## argD (Acetylornithine aminotransferase), Streptomyces coelicolor

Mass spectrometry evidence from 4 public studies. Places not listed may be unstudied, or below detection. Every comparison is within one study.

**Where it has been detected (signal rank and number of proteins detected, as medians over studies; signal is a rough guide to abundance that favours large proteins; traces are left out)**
* cultured cells	#770 of 1600 (3 studies, 380 to 780)

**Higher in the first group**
* strain 2H1I vs wild type, in Streptomyces coelicolor colonies grown on SFM agar: 130× (n=3)
* strain 8H1B vs wild type, in Streptomyces coelicolor colonies grown on SFM agar: 5.1× (n=3)
* strain 9H1A vs wild type, in Streptomyces coelicolor colonies grown on SFM agar: 150× (n=3)
* strain 9H1B vs wild type, in Streptomyces coelicolor colonies grown on SFM agar: 3.9× (n=3)